Title: Protein content of mitochondria-enriched membranes from human U2OS cells separated by blue native PAGE [1-401 of 3614]

Membranes enriched in mitochondria were prepared from wild-type U2OS osteosarcoma cells by homogenisation and differential centrifugation. They were solubilised with the mild detergent dodecyl maltoside, and the intact complexes were separated by blue native gel electrophoresis. The gel lane was cut into slices, and the proteins in each slice were identified and quantified by mass spectrometry. These cells are the unedited control for a study of RTN4IP1, a mitochondrial oxidoreductase needed for the final steps of complex I assembly and for coenzyme Q synthesis.

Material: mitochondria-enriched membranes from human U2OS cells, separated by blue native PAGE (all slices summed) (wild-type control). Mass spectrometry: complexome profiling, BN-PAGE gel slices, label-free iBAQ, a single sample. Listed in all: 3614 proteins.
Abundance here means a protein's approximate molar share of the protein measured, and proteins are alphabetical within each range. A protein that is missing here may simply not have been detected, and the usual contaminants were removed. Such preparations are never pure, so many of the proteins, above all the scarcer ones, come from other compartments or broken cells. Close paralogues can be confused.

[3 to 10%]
GAPDH (Glyceraldehyde-3-phosphate dehydrogenase).

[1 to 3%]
ANXA2/ANXA2P2 (Annexin A2); ATP5F1A (ATP synthase F(1) complex subunit alpha, mitochondrial); ATP5F1B (ATP synthase F(1) complex subunit beta, mitochondrial); CFL1 (Cofilin-1); HSPD1 (60 kDa heat shock protein, mitochondrial); HSPE1 (10 kDa heat shock protein, mitochondrial); MDH2 (Malate dehydrogenase, mitochondrial); SLC25A5 (ADP/ATP translocase 2); VDAC1 (Non-selective voltage-gated ion channel VDAC1).

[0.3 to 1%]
ACTG1 (Actin, cytoplasmic 2); ALDOA (Fructose-bisphosphate aldolase A); ATP5MK (ATP synthase F(0) complex subunit k, mitochondrial); ATP5PD (ATP synthase peripheral stalk subunit d, mitochondrial); ATP5PO (ATP synthase peripheral stalk subunit OSCP, mitochondrial); CD9 (CD9 antigen); CS (Citrate synthase, mitochondrial); DHRS2 (Dehydrogenase/reductase SDR family member 2, mitochondrial); EEF1A1/EEF1A1P5 (Elongation factor 1-alpha 1).
FH (Fumarate hydratase, mitochondrial); GNAI2 (Guanine nucleotide-binding protein G(i) subunit alpha-2); HADHA (Trifunctional enzyme subunit alpha, mitochondrial); HADHB (Trifunctional enzyme subunit beta, mitochondrial); HSD17B10 (3-hydroxyacyl-CoA dehydrogenase type-2); HSP90B1 (Endoplasmin); HSPA5 (Endoplasmic reticulum chaperone BiP); HSPA8 (Heat shock cognate 71 kDa protein); HSPA9 (Stress-70 protein, mitochondrial).
MSN (Moesin); MYH9 (Myosin-9); MYL6 (Myosin light polypeptide 6); OCIAD2 (OCIA domain-containing protein 2); PDIA3 (Protein disulfide-isomerase A3); PDIA6 (Protein disulfide-isomerase A6); PKM (Pyruvate kinase PKM); PPIA (Peptidyl-prolyl cis-trans isomerase A); PPIB (Peptidyl-prolyl cis-trans isomerase B).
PRDX1 (Peroxiredoxin-1); PRDX3 (Thioredoxin-dependent peroxide reductase, mitochondrial); PRDX5 (Peroxiredoxin-5, mitochondrial); SLC3A2 (Amino acid transporter heavy chain SLC3A2); SOD2 (Superoxide dismutase [Mn], mitochondrial); TUBA1B/TUBA4A (Tubulin alpha-1B chain); TUFM (Elongation factor Tu, mitochondrial); UQCR10 (Cytochrome b-c1 complex subunit 9); UQCRC1 (Cytochrome b-c1 complex subunit 1, mitochondrial).
UQCRC2 (Cytochrome b-c1 complex subunit 2, mitochondrial); VDAC2 (Non-selective voltage-gated ion channel VDAC2); VDAC3 (Non-selective voltage-gated ion channel VDAC3).

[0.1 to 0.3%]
ACAA2 (3-ketoacyl-CoA thiolase, mitochondrial); ACADM (Medium-chain specific acyl-CoA dehydrogenase, mitochondrial); ACADVL (Very long-chain specific acyl-CoA dehydrogenase, mitochondrial); ACAT1 (Acetyl-CoA acetyltransferase, mitochondrial); ACO2 (Aconitate hydratase, mitochondrial); ACOT1 (Acyl-coenzyme A thioesterase 1); ACOT13 (Acyl-coenzyme A thioesterase 13); ACTN1 (Alpha-actinin-1); AK2 (Adenylate kinase 2, mitochondrial).
ALCAM (CD166 antigen); ALDH18A1 (Delta-1-pyrroline-5-carboxylate synthase); ALDH1B1 (Aldehyde dehydrogenase X, mitochondrial); ALDH7A1 (Alpha-aminoadipic semialdehyde dehydrogenase); ANXA1 (Annexin A1); ATP1A1 (Sodium/potassium-transporting ATPase subunit alpha-1); ATP1B1 (Sodium/potassium-transporting ATPase subunit beta-1); ATP1B3 (Sodium/potassium-transporting ATPase subunit beta-3); ATP5F1C (ATP synthase F(1) complex subunit gamma, mitochondrial).
ATP5F1D (ATP synthase F(1) complex subunit delta, mitochondrial); ATP5ME (ATP synthase F(0) complex subunit e, mitochondrial); ATP5MG (ATP synthase F(0) complex subunit g, mitochondrial); ATP5PB (ATP synthase peripheral stalk subunit b, mitochondrial); B2M (Beta-2-microglobulin); B4DLN1 (cDNA FLJ60124, highly similar to Mitochondrial dicarboxylate carrier); BSG (Basigin); C1QBP (Complement component 1 Q subcomponent-binding protein, mitochondrial); CALR (Calreticulin).
CAVIN1 (Caveolae-associated protein 1); CD44 (CD44 antigen); CDC42 (Cell division control protein 42 homolog); COX4I1 (Cytochrome c oxidase subunit 4 isoform 1, mitochondrial); COX7A2 (Cytochrome c oxidase subunit 7A2, mitochondrial); CTSD (Cathepsin D); CYB5B (Cytochrome b5 type B); CYB5R3 (NADH-cytochrome b5 reductase 3); CYC1 (Cytochrome c1, heme protein, mitochondrial).
CYCS (Cytochrome c); DLD (Dihydrolipoyl dehydrogenase, mitochondrial); ECHS1 (Enoyl-CoA hydratase, mitochondrial); EEF2 (Elongation factor 2); ERO1A (ERO1-like protein alpha); ERP29 (Endoplasmic reticulum resident protein 29); ESYT1 (Extended synaptotagmin-1); ETFA (Electron transfer flavoprotein subunit alpha, mitochondrial); ETFB (Electron transfer flavoprotein subunit beta).
EZR (Ezrin); FDXR (NADPH:adrenodoxin oxidoreductase, mitochondrial); FKBP2 (Peptidyl-prolyl cis-trans isomerase FKBP2); FLNA (Filamin-A); GANAB (Neutral alpha-glucosidase AB); GLS (Glutaminase kidney isoform, mitochondrial); GNB1 (Guanine nucleotide-binding protein G(I)/G(S)/G(T) subunit beta-1); GNB2 (Guanine nucleotide-binding protein G(I)/G(S)/G(T) subunit beta-2); GNG12 (Guanine nucleotide-binding protein G(I)/G(S)/G(O) subunit gamma-12).
GOT2 (Aspartate aminotransferase, mitochondrial); GPD2 (Glycerol-3-phosphate dehydrogenase, mitochondrial); HINT2 (Adenosine 5'-monophosphoramidase HINT2); HSP90AB1 (Heat shock protein HSP 90-beta); HSPB1 (Heat shock protein beta-1); IARS2 (Isoleucine--tRNA ligase, mitochondrial); IDH3A (Isocitrate dehydrogenase [NAD] subunit alpha, mitochondrial); ITGB1 (Integrin beta-1); LAMP1 (Lysosome-associated membrane glycoprotein 1).
LDHA (L-lactate dehydrogenase A chain); LDHB (L-lactate dehydrogenase B chain); LRPPRC (Leucine-rich PPR motif-containing protein, mitochondrial); MT-CO2 (Cytochrome c oxidase subunit 2); MTCH2 (Mitochondrial carrier homolog 2); MYL12A/MYL12B (Myosin regulatory light chain 12A); NDUFA13 (NADH dehydrogenase [ubiquinone] 1 alpha subcomplex subunit 13); NDUFA5 (NADH dehydrogenase [ubiquinone] 1 alpha subcomplex subunit 5); NDUFS1 (NADH-ubiquinone oxidoreductase 75 kDa subunit, mitochondrial).
NDUFS3 (NADH dehydrogenase [ubiquinone] iron-sulfur protein 3, mitochondrial); OAT (Ornithine aminotransferase, mitochondrial); P4HB (Protein disulfide-isomerase); PAICS (Bifunctional phosphoribosylaminoimidazole carboxylase/phosphoribosylaminoimidazole succinocarboxamide synthetase); PFN1 (Profilin-1); PGRMC1 (Membrane-associated progesterone receptor component 1); PHB1 (Prohibitin 1); PHB2 (Prohibitin-2); PYCR1 (Pyrroline-5-carboxylate reductase 1, mitochondrial).
RAB10 (Ras-related protein Rab-10); RAB11B (Ras-related protein Rab-11B); RAB1B/RAB1C (Ras-related protein Rab-1B); RAB5C (Ras-related protein Rab-5C); RAB7A (Ras-related protein Rab-7a); RAC1/RAC3 (Ras-related C3 botulinum toxin substrate 1); RAN (GTP-binding nuclear protein Ran); RAP1A (Ras-related protein Rap-1A); RAP2B (Ras-related protein Rap-2b).
RPN1 (Dolichyl-diphosphooligosaccharide--protein glycosyltransferase subunit 1); RPN2 (Dolichyl-diphosphooligosaccharide--protein glycosyltransferase subunit 2); RPS8 (Small ribosomal subunit protein eS8); RTN4 (Reticulon-4); S100A10 (Protein S100-A10); SDHA (Succinate dehydrogenase [ubiquinone] flavoprotein subunit, mitochondrial); SERPINH1 (Serpin H1); SFXN1 (Sideroflexin-1); SFXN3 (Sideroflexin-3).
SHMT2 (Serine hydroxymethyltransferase, mitochondrial); SLC1A5 (Neutral amino acid transporter B(0)); SLC25A13 (Electrogenic aspartate/glutamate antiporter SLC25A13, mitochondrial); SLC25A3 (Solute carrier family 25 member 3); SLC25A6 (ADP/ATP translocase 3); SLC2A1 (Solute carrier family 2, facilitated glucose transporter member 1); SLC35A4 (SLC35A4 upstream open reading frame protein); SLIRP (SRA stem-loop-interacting RNA-binding protein, mitochondrial); SSBP1 (Single-stranded DNA-binding protein, mitochondrial).
STOML2 (Stomatin-like protein 2, mitochondrial); SYNJ2BP-COX16 (Cytochrome c oxidase assembly protein COX16 homolog, mitochondrial); TAGLN2 (Transgelin-2); TFRC (Transferrin receptor protein 1); THY1 (Thy-1 membrane glycoprotein); TMED10 (Transmembrane emp24 domain-containing protein 10); TMEM256 (Transmembrane protein 256); TOMM22 (Mitochondrial import receptor subunit TOM22 homolog); TOMM40 (Mitochondrial import receptor subunit TOM40 homolog).
TPI1 (Triosephosphate isomerase); TRAP1 (Heat shock protein 75 kDa, mitochondrial); TUBB4B (Tubulin beta-4B chain); TYMS (Thymidylate synthase); UBC (Polyubiquitin-C); UQCRB (Cytochrome b-c1 complex subunit 7); UQCRFS1/UQCRFS1P1 (Cytochrome b-c1 complex subunit Rieske, mitochondrial); UQCRQ (Cytochrome b-c1 complex subunit 8); VIM (Vimentin).
YWHAE (14-3-3 protein epsilon); YWHAZ (14-3-3 protein zeta/delta).

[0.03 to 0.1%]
ABHD10 (Palmitoyl-protein thioesterase ABHD10, mitochondrial); ACAD9 (Complex I assembly factor ACAD9, mitochondrial); ACTA1/ACTC1/ACTG2/… (Actin, alpha skeletal muscle); ACTN4 (Alpha-actinin-4); AHNAK (Neuroblast differentiation-associated protein AHNAK); AIFM1 (Apoptosis-inducing factor 1, mitochondrial); AK3 (GTP:AMP phosphotransferase AK3, mitochondrial); AK4 (Adenylate kinase 4, mitochondrial); ALDH2 (Aldehyde dehydrogenase, mitochondrial); ALDH6A1 (Methylmalonate-semialdehyde/malonate-semialdehyde dehydrogenase [acylating], mitochondrial); APMAP (Adipocyte plasma membrane-associated protein); ARF1/ARF3 (ADP-ribosylation factor 1); ARF6 (ADP-ribosylation factor 6); ARHGDIA (Rho GDP-dissociation inhibitor 1); ARL8B (ADP-ribosylation factor-like protein 8B).
ARPC4 (Actin-related protein 2/3 complex subunit 4); ATL3 (Atlastin-3); BAX (Apoptosis regulator BAX); BCAP31 (B-cell receptor-associated protein 31); BCS1L (Mitochondrial chaperone BCS1); C8orf82 (UPF0598 protein C8orf82); CACYBP (Calcyclin-binding protein); CANX (Calnexin); CAPZA1 (F-actin-capping protein subunit alpha-1); CAV1 (Caveolin-1); CCT2 (T-complex protein 1 subunit beta); CCT3 (T-complex protein 1 subunit gamma); CCT4 (T-complex protein 1 subunit delta); CCT5 (T-complex protein 1 subunit epsilon); CCT6A (T-complex protein 1 subunit zeta).
CCT7 (T-complex protein 1 subunit eta); CCT8 (T-complex protein 1 subunit theta); CD151 (CD151 antigen); CD59 (CD59 glycoprotein); CD63 (CD63 antigen); CD81 (CD81 antigen); CLIC4 (Chloride intracellular channel protein 4); CLTC (Clathrin heavy chain 1); COX20 (Cytochrome c oxidase assembly protein COX20, mitochondrial); COX5B (Cytochrome c oxidase subunit 5B, mitochondrial); COX6B1 (Cytochrome c oxidase subunit 6B1); COX6C (Cytochrome c oxidase subunit 6C); CPOX (Oxygen-dependent coproporphyrinogen-III oxidase, mitochondrial); CRYZ (Quinone oxidoreductase); CSRP1 (Cysteine and glycine-rich protein 1).
CTNNA1 (Catenin alpha-1); CTSB (Cathepsin B); CYB5A (Cytochrome b5); DAP3 (Small ribosomal subunit protein mS29); DDOST (Dolichyl-diphosphooligosaccharide--protein glycosyltransferase 48 kDa subunit); DECR1 (2,4-dienoyl-CoA reductase [(3E)-enoyl-CoA-producing], mitochondrial); DIABLO (Diablo IAP-binding mitochondrial protein); DLST (Dihydrolipoyllysine-residue succinyltransferase component of 2-oxoglutarate dehydrogenase complex, mitochondrial); DYNC1H1 (Cytoplasmic dynein 1 heavy chain 1); ECI1 (Enoyl-CoA delta isomerase 1, mitochondrial); EEF1D (Elongation factor 1-delta); EEF1G (Elongation factor 1-gamma); EHD1 (EH domain-containing protein 1); EIF4A1 (Eukaryotic initiation factor 4A-I); EIF5A/EIF5AL1 (Eukaryotic translation initiation factor 5A-1).
ENO1 (Alpha-enolase); ERP44 (Endoplasmic reticulum resident protein 44); ETHE1 (Persulfide dioxygenase ETHE1, mitochondrial); FAHD1 (Oxaloacetate tautomerase FAHD1, mitochondrial); FAHD2A (Oxaloacetate tautomerase FAHD2A, mitochondrial); FIS1 (Mitochondrial fission 1 protein); FLNC (Filamin-C); G3BP1 (Ras GTPase-activating protein-binding protein 1); GATD3 (Glutamine amidotransferase-like class 1 domain-containing protein 3, mitochondrial); GNAI3 (Guanine nucleotide-binding protein G(i) subunit alpha-3); GPRC5A (Retinoic acid-induced protein 3); GRHPR (Glyoxylate reductase/hydroxypyruvate reductase); GRPEL1 (GrpE protein homolog 1, mitochondrial); GSTP1 (Glutathione S-transferase P); GSTZ1 (Maleylacetoacetate isomerase).
H4C1 (Histone H4); HACD3 (Very-long-chain (3R)-3-hydroxyacyl-CoA dehydratase 3); HIBADH (3-hydroxyisobutyrate dehydrogenase, mitochondrial); HIGD1A (HIG1 domain family member 1A, mitochondrial); HK1 (Hexokinase-1); HLA-A (HLA class I histocompatibility antigen, A alpha chain); HLA-B (HLA class I histocompatibility antigen, B alpha chain); HNRNPD (Heterogeneous nuclear ribonucleoprotein D0); HNRNPK (Heterogeneous nuclear ribonucleoprotein K); HSP90AA1 (Heat shock protein HSP 90-alpha); HYOU1 (Hypoxia up-regulated protein 1); IDH3G (Isocitrate dehydrogenase [NAD] subunit gamma, mitochondrial); IMMT (MICOS complex subunit MIC60); IQGAP1 (Ras GTPase-activating-like protein IQGAP1); ISOC2 (Isochorismatase domain-containing protein 2).
ITGA2 (Integrin alpha-2); ITGA3 (Integrin alpha-3); KRT18 (Keratin, type I cytoskeletal 18); L2HGDH (L-2-hydroxyglutarate dehydrogenase, mitochondrial); LAMP2 (Lysosome-associated membrane glycoprotein 2); LAMTOR1 (Ragulator complex protein LAMTOR1); LAP3 (Cytosol aminopeptidase); LGALS3 (Galectin-3); LYRM7 (Complex III assembly factor LYRM7); LYZ (Lysozyme C); MAGEA4 (Melanoma-associated antigen 4); MCAM (Cell surface glycoprotein MUC18); ME2 (NAD-dependent malic enzyme, mitochondrial); MGST3 (Glutathione S-transferase 3, mitochondrial); MKKS (Alternative protein MKKS).
MMUT (Methylmalonyl-CoA mutase, mitochondrial); MPDU1 (Mannose-P-dolichol utilization defect 1 protein); MRPL1 (Large ribosomal subunit protein uL1m); MRPL15 (Large ribosomal subunit protein uL15m); MRPL4 (Large ribosomal subunit protein uL4m); MRPL41 (Large ribosomal subunit protein mL41); MRPL43 (Large ribosomal subunit protein mL43); MRPL49 (Large ribosomal subunit protein mL49); MRPL57 (Large ribosomal subunit protein mL63); MRPS17 (Small ribosomal subunit protein uS17m); MRPS22 (Small ribosomal subunit protein mS22); MRPS23 (Small ribosomal subunit protein mS23); MRPS27 (Small ribosomal subunit protein mS27); MRPS34 (Small ribosomal subunit protein mS34); MRPS7 (Small ribosomal subunit protein uS7m).
MT-CYB (Cytochrome b); MTHFD2 (Bifunctional methylenetetrahydrofolate dehydrogenase/cyclohydrolase, mitochondrial); MYDGF (Myeloid-derived growth factor); NACA (Nascent polypeptide-associated complex subunit alpha); NDUFA10 (NADH dehydrogenase [ubiquinone] 1 alpha subcomplex subunit 10, mitochondrial); NDUFA11 (NADH dehydrogenase [ubiquinone] 1 alpha subcomplex subunit 11); NDUFA2 (NADH dehydrogenase [ubiquinone] 1 alpha subcomplex subunit 2); NDUFA4 (Cytochrome c oxidase subunit NDUFA4); NDUFA6 (NADH dehydrogenase [ubiquinone] 1 alpha subcomplex subunit 6); NDUFA8 (NADH dehydrogenase [ubiquinone] 1 alpha subcomplex subunit 8); NDUFA9 (NADH dehydrogenase [ubiquinone] 1 alpha subcomplex subunit 9, mitochondrial); NDUFB10 (NADH dehydrogenase [ubiquinone] 1 beta subcomplex subunit 10); NDUFB3 (NADH dehydrogenase [ubiquinone] 1 beta subcomplex subunit 3); NDUFB4 (NADH dehydrogenase [ubiquinone] 1 beta subcomplex subunit 4); NDUFB9 (NADH dehydrogenase [ubiquinone] 1 beta subcomplex subunit 9).
NDUFS2 (NADH dehydrogenase [ubiquinone] iron-sulfur protein 2, mitochondrial); NDUFS8 (NADH dehydrogenase [ubiquinone] iron-sulfur protein 8, mitochondrial); NDUFV1 (NADH dehydrogenase [ubiquinone] flavoprotein 1, mitochondrial); NDUFV2 (NADH dehydrogenase [ubiquinone] flavoprotein 2, mitochondrial); NIPSNAP1 (Protein NipSnap homolog 1); NNT (NAD(P) transhydrogenase, mitochondrial); NRAS (GTPase NRas); OCIAD1 (OCIA domain-containing protein 1); OXCT1 (Succinyl-CoA:3-ketoacid coenzyme A transferase 1, mitochondrial); PCBP1 (Poly(rC)-binding protein 1); PCYOX1 (Prenylcysteine oxidase 1); PDHB (Pyruvate dehydrogenase E1 component subunit beta, mitochondrial); PDIA4 (Protein disulfide-isomerase A4); PGAM1 (Phosphoglycerate mutase 1); PGD (6-phosphogluconate dehydrogenase, decarboxylating).
PGK1 (Phosphoglycerate kinase 1); PMPCB (Mitochondrial-processing peptidase subunit beta); POLDIP2 (Polymerase delta-interacting protein 2); PPP1CA (Serine/threonine-protein phosphatase PP1-alpha catalytic subunit); PPT1 (Palmitoyl-protein thioesterase 1); PRDX2 (Peroxiredoxin-2); PRDX4 (Peroxiredoxin-4); PRKCSH (Glucosidase 2 subunit beta); PTCD1 (Pentatricopeptide repeat-containing protein 1, mitochondrial); PTGES2 (Prostaglandin E synthase 2); RAB2A (Ras-related protein Rab-2A); RAB34 (Ras-related protein Rab-34); RAB6A (Ras-related protein Rab-6A); RACK1 (Small ribosomal subunit protein RACK1); RALA (Ras-related protein Ral-A).
RCN1 (Reticulocalbin-1); RHOA (Transforming protein RhoA); RHOT2 (Mitochondrial Rho GTPase 2); RPS10 (Small ribosomal subunit protein eS10); RPS13 (Small ribosomal subunit protein uS15); RPS15A (Small ribosomal subunit protein uS8); RPS16 (Small ribosomal subunit protein uS9); RPS19 (Small ribosomal subunit protein eS19); RPS2 (Small ribosomal subunit protein uS5); RPS20 (Small ribosomal subunit protein uS10); RPS24 (Small ribosomal subunit protein eS24); RPS25 (Small ribosomal subunit protein eS25); RPS28 (Small ribosomal subunit protein eS28); RPS3 (Small ribosomal subunit protein uS3); RPS7 (Small ribosomal subunit protein eS7).
RPS9 (Small ribosomal subunit protein uS4); RPSA/RPSA2 (Small ribosomal subunit protein uS2); SCARB2 (Lysosome membrane protein 2); SDHB (Succinate dehydrogenase [ubiquinone] iron-sulfur subunit, mitochondrial); SEC22B (Vesicle-trafficking protein SEC22b); SET/SETSIP (Protein SET); SLC25A11 (Mitochondrial 2-oxoglutarate/malate carrier protein); SLC2A3/SLC2A14 (Solute carrier family 2, facilitated glucose transporter member 3); SLC7A5 (Large neutral amino acids transporter small subunit 1); SMAGP (Small cell adhesion glycoprotein); SNAP23 (Synaptosomal-associated protein 23); SPR (Sepiapterin reductase); SSR4 (Translocon-associated protein subunit delta); ST13/ST13P4/ST13P5 (Hsc70-interacting protein); SUCLG1 (Succinate--CoA ligase [ADP/GDP-forming] subunit alpha, mitochondrial).
SUCLG2 (Succinate--CoA ligase [GDP-forming] subunit beta, mitochondrial); SURF4 (Surfeit locus protein 4); SYPL1 (Synaptophysin-like protein 1); TCP1 (T-complex protein 1 subunit alpha); TIMM13 (Mitochondrial import inner membrane translocase subunit Tim13); TIMM50 (Mitochondrial import inner membrane translocase subunit TIM50); TKT (Transketolase); TLN1 (Talin-1); TM9SF3 (Transmembrane 9 superfamily member 3); TMBIM6 (Transmembrane BAX inhibitor motif containing 6); TMED4 (Transmembrane emp24 domain-containing protein 4); TMED9 (Transmembrane emp24 domain-containing protein 9); TMEM43 (Transmembrane protein 43); TMX1 (Thioredoxin-related transmembrane protein 1); TPD52 (Tumor protein D52).
TPP1 (Tripeptidyl-peptidase 1); TUBB (Tubulin beta chain); TXNDC5 (Thioredoxin domain-containing protein 5); UFM1 (Ubiquitin-fold modifier 1); VAMP3 (Vesicle-associated membrane protein 3); VAT1 (Synaptic vesicle membrane protein VAT-1 homolog); VCP (Transitional endoplasmic reticulum ATPase); XRCC6 (X-ray repair cross-complementing protein 6); YARS2 (Tyrosine--tRNA ligase, mitochondrial); YBX3/YBX2 (Y-box-binding protein 3); YES1 (Tyrosine-protein kinase Yes); YIPF5 (Protein YIPF5); YWHAB (14-3-3 protein beta/alpha); ZMPSTE24 (CAAX prenyl protease 1 homolog).

Values are each protein's share of the total signal, not absolute amounts. Mitochondrial proteins are prominent near the top, including ATP synthase F1 subunits, the HSPD1/HSPE1 chaperonin, VDAC channels, the ADP/ATP translocase SLC25A5 and matrix enzymes such as MDH2. Abundant cytosolic and cytoskeletal proteins also rank highly, among them GAPDH (the top entry), cofilin-1, annexin A2 and actin, along with ER proteins such as PDIA6 and BiP. This shows the membrane preparation is a crude mitochondrial fraction and not purified mitochondria.